# rbsA (Ribose import ATP-binding protein RbsA) in Bacillus subtilis [P36947]

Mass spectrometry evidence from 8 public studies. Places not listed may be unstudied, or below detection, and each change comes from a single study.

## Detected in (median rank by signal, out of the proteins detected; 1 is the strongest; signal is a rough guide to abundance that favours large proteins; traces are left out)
cultured cells  no. 170 of 1700 (7 studies, 55 to 980)
spores  no. 460 of 1800 (1 study)

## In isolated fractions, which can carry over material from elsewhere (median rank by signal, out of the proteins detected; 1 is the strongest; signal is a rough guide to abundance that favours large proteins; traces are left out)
cultured cells, soluble fraction  no. 250 of 1700 (1 study)

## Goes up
Bacillus subtilis PY79 cells with stop codons in rsbRA and rsbS and deletion of other stressosome components vs Bacillus subtilis PY79 wild-type cells; rsbRA and rsbS stop codons with other stressosome component deletions vs wild type, untreated: 2.2x (n=3)
Bacillus subtilis cultures grown in LB medium at 37 °C; 60 min at 54 °C vs before heat shock, wild type: 2.3x (n=3)
Bacillus subtilis cultures grown in LB medium at 37 °C; 15 min at 54 °C vs before heat shock, ymcA deletion: 2x (n=3)
Bacillus subtilis cultures grown in LB medium at 37 °C; 30 min at 54 °C vs before heat shock, ymcA deletion: 1.6x (n=3)
Bacillus subtilis cultures grown in LB medium at 37 °C; 60 min at 54 °C vs before heat shock, ymcA deletion: 1.9x (n=3)
Bacillus subtilis 168 cells grown in LB; transition phase vs late exponential phase, wild type: 2.2x (n=4)
Bacillus subtilis 168 cells grown in LB; transition phase vs late exponential phase, ymcA deletion: 2.3x (n=4)
Bacillus subtilis 168 cells grown in LB; transition phase vs late exponential phase, (p)ppGpp0 mutant: 1.6x (n=4)
Bacillus subtilis 168 cells grown in LB; transition phase vs late exponential phase, (p)ppGpp0 ymcA double mutant: 3x (n=4)
Bacillus subtilis 168 cells grown in LB; ymcA deletion vs wild type, late exponential phase: 1.9x (n=4)

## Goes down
Bacillus subtilis PY79 wild-type cells; 3% ethanol (60 min) vs untreated: 1.6x (n=3)
Bacillus subtilis PY79 cells with stop codons in rsbRA and rsbS and deletion of other stressosome components; 3% ethanol (60 min) vs untreated, in rsbRA/rsbS stop-codon strain: 1.9x (n=3)
Bacillus subtilis 168 cells grown in LB; ymcA deletion vs (p)ppGpp0 parent, late exponential phase: 1.7x (n=4)